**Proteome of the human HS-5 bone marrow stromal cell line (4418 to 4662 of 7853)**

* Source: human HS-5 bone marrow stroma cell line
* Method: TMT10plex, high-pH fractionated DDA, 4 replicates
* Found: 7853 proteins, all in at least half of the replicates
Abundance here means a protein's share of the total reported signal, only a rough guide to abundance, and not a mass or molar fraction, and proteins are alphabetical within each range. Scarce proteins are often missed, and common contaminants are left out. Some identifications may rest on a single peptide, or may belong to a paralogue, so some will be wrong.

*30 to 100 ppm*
{"gene_name": "ABCD1", "description": "ATP-binding cassette sub-family D member 1"}
{"gene_name": "ABT1", "description": "Activator of basal transcription 1"}
{"gene_name": "ACBD6", "description": "Acyl-CoA-binding domain-containing protein 6"}
{"gene_name": "ADAM15", "description": "Disintegrin and metalloproteinase domain-containing protein 15"}
{"gene_name": "AKT3", "description": "RAC-gamma serine/threonine-protein kinase"}
{"gene_name": "APOBEC3B", "description": "DNA dC->dU-editing enzyme APOBEC-3B"}
{"gene_name": "ARAF", "description": "Serine/threonine-protein kinase A-Raf"}
{"gene_name": "ARHGAP11A", "description": "Rho GTPase-activating protein 11A"}
{"gene_name": "B3GLCT", "description": "Beta-1,3-glucosyltransferase"}
{"gene_name": "BABAM2", "description": "BRISC and BRCA1-A complex member 2"}
{"gene_name": "BACH1", "description": "Transcription regulator protein BACH1"}
{"gene_name": "BAZ2A", "description": "Bromodomain adjacent to zinc finger domain protein 2A"}
{"gene_name": "BCL10", "description": "B-cell lymphoma/leukemia 10"}
{"gene_name": "BCL9L", "description": "B-cell CLL/lymphoma 9-like protein"}
{"gene_name": "BLOC1S3", "description": "Biogenesis of lysosome-related organelles complex 1 subunit 3"}
{"gene_name": "CACTIN", "description": "Splicing factor Cactin"}
{"gene_name": "CARHSP1", "description": "Calcium-regulated heat-stable protein 1"}
{"gene_name": "CCDC53", "description": "WASH complex subunit CCDC53"}
{"gene_name": "CCS", "description": "Copper chaperone for superoxide dismutase"}
{"gene_name": "CDC42EP1", "description": "Cdc42 effector protein 1"}
{"gene_name": "CDK5", "description": "Cyclin-dependent kinase 5"}
{"gene_name": "CEP170B", "description": "Centrosomal protein of 170 kDa protein B"}
{"gene_name": "CHTF18", "description": "Chromosome transmission fidelity protein 18 homolog"}
{"gene_name": "CIAO3", "description": "Cytosolic iron-sulfur assembly component 3"}
{"gene_name": "CIZ1", "description": "Cip1-interacting zinc finger protein"}
{"gene_name": "CKAP2", "description": "Cytoskeleton-associated protein 2"}
{"gene_name": "CMC1", "description": "COX assembly mitochondrial protein homolog"}
{"gene_name": "COL2A1", "description": "Collagen alpha-1(II) chain"}
{"gene_name": "COL3A1", "description": "Collagen alpha-1(III) chain"}
{"gene_name": "COMMD5", "description": "COMM domain-containing protein 5"}
{"gene_name": "CPNE2", "description": "Copine-2"}
{"gene_name": "CYBRD1", "description": "Plasma membrane ascorbate-dependent reductase CYBRD1"}
{"gene_name": "DBR1", "description": "Lariat debranching enzyme"}
{"gene_name": "DDI2", "description": "Protein DDI1 homolog 2"}
{"gene_name": "DDX51", "description": "ATP-dependent RNA helicase DDX51"}
{"gene_name": "ELP6", "description": "Elongator complex protein 6"}
{"gene_name": "ESCO1", "description": "N-acetyltransferase ESCO1"}
{"gene_name": "FADS3", "description": "Fatty acid desaturase 3"}
{"gene_name": "FAM69A", "description": "Protein FAM69A"}
{"gene_name": "FLRT2", "description": "Leucine-rich repeat transmembrane protein FLRT2"}
{"gene_name": "FMN2", "description": "Formin-2"}
{"gene_name": "GPATCH2", "description": "G patch domain-containing protein 2"}
{"gene_name": "GPNMB", "description": "Transmembrane glycoprotein NMB"}
{"gene_name": "GSK3A", "description": "Glycogen synthase kinase-3 alpha"}
{"gene_name": "GXYLT1", "description": "Glucoside xylosyltransferase 1"}
{"gene_name": "HAUS7", "description": "HAUS augmin-like complex subunit 7"}
{"gene_name": "IFT74", "description": "Intraflagellar transport protein 74 homolog"}
{"gene_name": "IMPDH1", "description": "Inosine-5'-monophosphate dehydrogenase"}
{"gene_name": "INTS9", "description": "Integrator complex subunit 9"}
{"gene_name": "IVNS1ABP", "description": "Influenza virus NS1A-binding protein"}
{"gene_name": "JUNB", "description": "Transcription factor JunB"}
{"gene_name": "KIN", "description": "DNA/RNA-binding protein KIN17"}
{"gene_name": "KMT5A", "description": "N-lysine methyltransferase KMT5A"}
{"gene_name": "LDB1", "description": "LIM domain-binding protein 1"}
{"gene_name": "LMTK2", "description": "Serine/threonine-protein kinase LMTK2"}
{"gene_name": "LPCAT2", "description": "Lysophosphatidylcholine acyltransferase 2"}
{"gene_name": "MADD", "description": "MAP kinase-activating death domain protein"}
{"gene_name": "MAP4K3", "description": "Mitogen-activated protein kinase kinase kinase kinase 3"}
{"gene_name": "MED1", "description": "Mediator of RNA polymerase II transcription subunit 1"}
{"gene_name": "MED25", "description": "Mediator of RNA polymerase II transcription subunit 25"}
{"gene_name": "METTL5", "description": "Methyltransferase-like protein 5"}
{"gene_name": "MMAA", "description": "MMAA protein"}
{"gene_name": "MPC2", "description": "Mitochondrial pyruvate carrier 2"}
{"gene_name": "MRPL43", "description": "Large ribosomal subunit protein mL43"}
{"gene_name": "MRPS10", "description": "Small ribosomal subunit protein uS10m"}
{"gene_name": "MTA3", "description": "Metastasis-associated protein MTA3"}
{"gene_name": "MTMR14", "description": "Phosphatidylinositol-3,5-bisphosphate 3-phosphatase MTMR14"}
{"gene_name": "MTMR9", "description": "Myotubularin-related protein 9"}
{"gene_name": "NAALADL2", "description": "Inactive N-acetylated-alpha-linked acidic dipeptidase-like protein 2"}
{"gene_name": "NANP", "description": "N-acylneuraminate-9-phosphatase"}
{"gene_name": "NCAPH2", "description": "Condensin-2 complex subunit H2"}
{"gene_name": "NDUFB9", "description": "NADH dehydrogenase [ubiquinone] 1 beta subcomplex subunit 9"}
{"gene_name": "NDUFS4", "description": "NADH dehydrogenase [ubiquinone] iron-sulfur protein 4, mitochondrial"}
{"gene_name": "NFIX", "description": "Nuclear factor 1 X-type"}
{"gene_name": "NFXL1", "description": "NF-X1-type zinc finger protein NFXL1"}
{"gene_name": "NMRAL1", "description": "NmrA-like family domain-containing protein 1"}
{"gene_name": "NR2C2", "description": "Nuclear receptor subfamily 2 group C member 2"}
{"gene_name": "NUDT3", "description": "Diphosphoinositol polyphosphate phosphohydrolase 1"}
{"gene_name": "PARP10", "description": "Poly [ADP-ribose] polymerase"}
{"gene_name": "PARP12", "description": "Protein mono-ADP-ribosyltransferase PARP12"}
{"gene_name": "PCMTD1", "description": "Protein-L-isoaspartate O-methyltransferase domain-containing protein 1"}
{"gene_name": "PDHX", "description": "Pyruvate dehydrogenase protein X component, mitochondrial"}
{"gene_name": "PDSS2", "description": "All trans-polyprenyl-diphosphate synthase PDSS2"}
{"gene_name": "PIP5K1C", "description": "Phosphatidylinositol 4-phosphate 5-kinase type-1 gamma"}
{"gene_name": "POLR1G", "description": "DNA-directed RNA polymerase I subunit RPA34"}
{"gene_name": "POLR2C", "description": "DNA-directed RNA polymerase II subunit RPB3"}
{"gene_name": "POP5", "description": "Ribonuclease P/MRP protein subunit POP5"}
{"gene_name": "PRKCI", "description": "Protein kinase C iota type"}
{"gene_name": "PTBP3", "description": "Polypyrimidine tract-binding protein 3"}
{"gene_name": "PTPRG", "description": "Receptor-type tyrosine-protein phosphatase gamma"}
{"gene_name": "QSER1", "description": "Glutamine and serine-rich protein 1"}
{"gene_name": "R3HCC1L", "description": "Coiled-coil domain-containing protein R3HCC1L"}
{"gene_name": "RALB", "description": "Ras-related protein Ral-B"}
{"gene_name": "RAPGEF2", "description": "Rap guanine nucleotide exchange factor 2"}
{"gene_name": "RBSN", "description": "Rabenosyn-5"}
{"gene_name": "RHBDD2", "description": "Rhomboid domain-containing protein 2"}
{"gene_name": "RIN3", "description": "Ras and Rab interactor 3"}
{"gene_name": "RNF123", "description": "E3 ubiquitin-protein ligase RNF123"}
{"gene_name": "RPP38", "description": "Ribonuclease P protein subunit p38"}
{"gene_name": "RPP40", "description": "Ribonuclease P protein subunit p40"}
{"gene_name": "RPS6KC1", "description": "Ribosomal protein S6 kinase delta-1"}
{"gene_name": "RTTN", "description": "Rotatin"}
{"gene_name": "RUNX2", "description": "Runt-related transcription factor 2"}
{"gene_name": "SEPT6", "description": "Septin 6, isoform CRA_b"}
{"gene_name": "SERINC3", "description": "Serine incorporator 3"}
{"gene_name": "SH3BP1", "description": "SH3 domain-binding protein 1"}
{"gene_name": "SH3BP5", "description": "SH3 domain-binding protein 5"}
{"gene_name": "SH3RF1", "description": "E3 ubiquitin-protein ligase SH3RF1"}
{"gene_name": "SMAD2", "description": "Mothers against decapentaplegic homolog 2"}
{"gene_name": "SMN1", "description": "Survival motor neuron protein"}
{"gene_name": "SNRPD3", "description": "Small nuclear ribonucleoprotein Sm D3"}
{"gene_name": "SNRPE", "description": "Small nuclear ribonucleoprotein E"}
{"gene_name": "SNX33", "description": "Sorting nexin-33"}
{"gene_name": "SRR", "description": "Serine racemase"}
{"gene_name": "STARD7", "description": "StAR-related lipid transfer protein 7, mitochondrial"}
{"gene_name": "STXBP2", "description": "Syntaxin-binding protein 2"}
{"gene_name": "SUCO", "description": "SUN domain-containing ossification factor"}
{"gene_name": "TAB1", "description": "TGF-beta-activated kinase 1 and MAP3K7-binding protein 1"}
{"gene_name": "TAF4", "description": "Transcription initiation factor TFIID subunit 4"}
{"gene_name": "TAPT1", "description": "Transmembrane anterior posterior transformation protein 1 homolog"}
{"gene_name": "TAX1BP3", "description": "Tax1-binding protein 3"}
{"gene_name": "TBCEL", "description": "Tubulin-specific chaperone cofactor E-like protein"}
{"gene_name": "TECPR1", "description": "Tectonin beta-propeller repeat-containing protein 1"}
{"gene_name": "TENT4B", "description": "Terminal nucleotidyltransferase 4B"}
{"gene_name": "TEX30", "description": "Testis-expressed protein 30"}
{"gene_name": "TMCO3", "description": "Transmembrane and coiled-coil domain-containing protein 3"}
{"gene_name": "TMEM192", "description": "Transmembrane protein 192"}
{"gene_name": "TNRC18", "description": "Trinucleotide repeat-containing gene 18 protein"}
{"gene_name": "TRAPPC13", "description": "Trafficking protein particle complex subunit 13"}
{"gene_name": "TSPYL1", "description": "Testis-specific Y-encoded-like protein 1"}
{"gene_name": "TST", "description": "Thiosulfate sulfurtransferase"}
{"gene_name": "TTL", "description": "Tubulin--tyrosine ligase"}
{"gene_name": "TUT4", "description": "Terminal uridylyltransferase 4"}
{"gene_name": "UBE2D3", "description": "Ubiquitin-conjugating enzyme E2 D3"}
{"gene_name": "UBE2S", "description": "Ubiquitin-conjugating enzyme E2 S"}
{"gene_name": "UBP1", "description": "Upstream-binding protein 1"}
{"gene_name": "UQCRQ", "description": "Cytochrome b-c1 complex subunit 8"}
{"gene_name": "USF1", "description": "Upstream stimulatory factor 1"}
{"gene_name": "USF2", "description": "Upstream stimulatory factor 2"}
{"gene_name": "VANGL1", "description": "Vang-like protein 1"}
{"gene_name": "VPS37A", "description": "Vacuolar protein sorting-associated protein 37A"}
{"gene_name": "VTI1A", "description": "Vesicle transport through interaction with t-SNAREs homolog 1A"}
{"gene_name": "WDFY2", "description": "WD repeat and FYVE domain-containing protein 2"}
{"gene_name": "WRN", "description": "Bifunctional 3'-5' exonuclease/ATP-dependent helicase WRN"}
{"gene_name": "YEATS2", "description": "YEATS domain-containing protein 2"}
{"gene_name": "YEATS4", "description": "YEATS domain-containing protein 4"}
{"gene_name": "YJU2", "description": "Splicing factor YJU2"}
{"gene_name": "YTHDF1", "description": "YTH domain-containing family protein 1"}
{"gene_name": "ZEB1", "description": "Zinc finger E-box-binding homeobox 1"}
{"gene_name": "ZFP91", "description": "E3 ubiquitin-protein ligase ZFP91"}
{"gene_name": "ZNF22", "description": "Zinc finger protein 22"}
{"gene_name": "ZNF574", "description": "HCG1643764, isoform CRA_b"}
{"gene_name": "ZNF668", "description": "Zinc finger protein 668"}
{"gene_name": "ZNF714", "description": "Zinc finger protein 714"}

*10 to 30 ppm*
{"gene": "ABHD16A", "description": "Phosphatidylserine lipase ABHD16A"}
{"gene": "AGAP1", "description": "Arf-GAP with GTPase, ANK repeat and PH domain-containing protein 1"}
{"gene": "AGTRAP", "description": "Type-1 angiotensin II receptor-associated protein"}
{"gene": "ALS2", "description": "Alsin"}
{"gene": "ATP5PF", "description": "ATP synthase peripheral stalk subunit F6, mitochondrial"}
{"gene": "ATP6V0A2", "description": "V-type proton ATPase 116 kDa subunit a 2"}
{"gene": "ATRN", "description": "Attractin"}
{"gene": "BAG4", "description": "BAG family molecular chaperone regulator 4"}
{"gene": "BCKDHB", "description": "2-oxoisovalerate dehydrogenase subunit beta, mitochondrial"}
{"gene": "BCR", "description": "Breakpoint cluster region protein"}
{"gene": "BTN2A1", "description": "Butyrophilin subfamily 2 member A1"}
{"gene": "C17ORF75", "description": "Protein Njmu-R1"}
{"gene": "C18orf32", "description": "UPF0729 protein C18orf32"}
{"gene": "CAAP1", "description": "Caspase activity and apoptosis inhibitor 1"}
{"gene": "CARMIL1", "description": "F-actin-uncapping protein LRRC16A"}
{"gene": "CCDC59", "description": "Thyroid transcription factor 1-associated protein 26"}
{"gene": "CEP43", "description": "Centrosomal protein 43"}
{"gene": "CLPTM1L", "description": "Cisplatin resistance related protein CRR9p, isoform CRA_c"}
{"gene": "CUTA", "description": "Protein CutA"}
{"gene": "CYB5R4", "description": "Cytochrome b5 reductase 4"}
{"gene": "DNA2", "description": "DNA replication ATP-dependent helicase/nuclease DNA2"}
{"gene": "DNAJC5", "description": "DnaJ homolog subfamily C member 5"}
{"gene": "DPCD", "description": "Protein DPCD"}
{"gene": "DYNLL2", "description": "Dynein light chain 2, cytoplasmic"}
{"gene": "EFR3A", "description": "Protein EFR3 homolog A"}
{"gene": "EIF4E2", "description": "Eukaryotic translation initiation factor 4E type 2"}
{"gene": "ERCC6", "description": "DNA excision repair protein ERCC-6"}
{"gene": "EYA3", "description": "Protein phosphatase EYA3"}
{"gene": "FIG4", "description": "Polyphosphoinositide phosphatase"}
{"gene": "FPGS", "description": "Folylpolyglutamate synthase, mitochondrial"}
{"gene": "GABPB1", "description": "GA-binding protein subunit beta-1"}
{"gene": "GGPS1", "description": "Geranylgeranyl pyrophosphate synthase"}
{"gene": "GLRX", "description": "Glutaredoxin-1"}
{"gene": "GLS2", "description": "Glutaminase liver isoform, mitochondrial"}
{"gene": "GOLGA7", "description": "Golgin subfamily A member 7"}
{"gene": "HMGN3", "description": "High mobility group nucleosome-binding domain-containing protein 3"}
{"gene": "IFT27", "description": "Intraflagellar transport protein 27 homolog"}
{"gene": "IL17RA", "description": "Interleukin-17 receptor A"}
{"gene": "INTS10", "description": "Integrator complex subunit 10"}
{"gene": "KCMF1", "description": "E3 ubiquitin-protein ligase KCMF1"}
{"gene": "KCTD5", "description": "BTB/POZ domain-containing protein KCTD5"}
{"gene": "LIMD1", "description": "LIM domain-containing protein 1"}
{"gene": "MFSD1", "description": "Lysosomal dipeptide transporter MFSD1"}
{"gene": "MTCH2", "description": "Mitochondrial carrier homolog 2"}
{"gene": "NDUFB4", "description": "NADH dehydrogenase [ubiquinone] 1 beta subcomplex subunit 4"}
{"gene": "NELFA", "description": "Negative elongation factor A"}
{"gene": "NFU1", "description": "NFU1 iron-sulfur cluster scaffold homolog, mitochondrial"}
{"gene": "NHLRC3", "description": "NHL repeat-containing protein 3"}
{"gene": "NME3", "description": "Nucleoside diphosphate kinase 3"}
{"gene": "NPM3", "description": "Nucleoplasmin-3"}
{"gene": "NRBF2", "description": "Nuclear receptor-binding factor 2"}
{"gene": "NUDT19", "description": "Acyl-coenzyme A diphosphatase NUDT19"}
{"gene": "OXSM", "description": "3-oxoacyl-[acyl-carrier-protein] synthase, mitochondrial"}
{"gene": "PAIP2", "description": "Polyadenylate-binding protein-interacting protein 2"}
{"gene": "PCBP4", "description": "Poly(rC)-binding protein 4"}
{"gene": "PCDHGC4", "description": "Protocadherin gamma-C4"}
{"gene": "POP4", "description": "Ribonuclease P protein subunit p29"}
{"gene": "PPIL2", "description": "RING-type E3 ubiquitin-protein ligase PPIL2"}
{"gene": "PRRX1", "description": "Paired mesoderm homeobox protein 1"}
{"gene": "RALGAPA1", "description": "Ral GTPase-activating protein subunit alpha-1"}
{"gene": "RBMX2", "description": "RNA-binding motif protein, X-linked 2"}
{"gene": "RBMXL1", "description": "RNA binding motif protein, X-linked-like-1"}
{"gene": "RCOR3", "description": "REST corepressor 3"}
{"gene": "RELL1", "description": "RELT-like protein 1"}
{"gene": "RYR1", "description": "Ryanodine receptor 1"}
{"gene": "SATB2", "description": "DNA-binding protein SATB"}
{"gene": "SLC29A1", "description": "Equilibrative nucleoside transporter 1"}
{"gene": "SLC39A10", "description": "Zinc transporter ZIP10"}
{"gene": "SLC9A1", "description": "Sodium/hydrogen exchanger 1"}
{"gene": "SMG9", "description": "Nonsense-mediated mRNA decay factor SMG9"}
{"gene": "STK25", "description": "Serine/threonine-protein kinase 25"}
{"gene": "STX6", "description": "Syntaxin-6"}
{"gene": "SVIP", "description": "Small VCP/p97-interacting protein"}
{"gene": "SYTL2", "description": "Synaptotagmin-like protein 2"}
{"gene": "TAF6", "description": "Transcription initiation factor TFIID subunit 6"}
{"gene": "TARBP2", "description": "RISC-loading complex subunit TARBP2"}
{"gene": "TCF20", "description": "Transcription factor 20"}
{"gene": "THEM6", "description": "Protein THEM6"}
{"gene": "TLK1", "description": "Serine/threonine-protein kinase tousled-like 1"}
{"gene": "TOX4", "description": "TOX high mobility group box family member 4"}
{"gene": "UBE2E1", "description": "Ubiquitin-conjugating enzyme E2 E1"}
{"gene": "UBE3B", "description": "Ubiquitin-protein ligase E3B"}
{"gene": "VRK2", "description": "Serine/threonine-protein kinase VRK2"}
{"gene": "WARS2", "description": "Tryptophan--tRNA ligase, mitochondrial"}
{"gene": "WDR35", "description": "WD repeat-containing protein 35"}
{"gene": "WDR76", "description": "WD repeat-containing protein 76"}
{"gene": "WDR89", "description": "WD repeat-containing protein 89"}
{"gene": "ZBTB11", "description": "Zinc finger and BTB domain-containing protein 11"}
{"gene": "ZCCHC24", "description": "Zinc finger CCHC domain-containing protein 24"}
{"gene": "ZNF280C", "description": "Zinc finger protein 280C"}
{"gene": "ZNF462", "description": "Zinc finger protein 462"}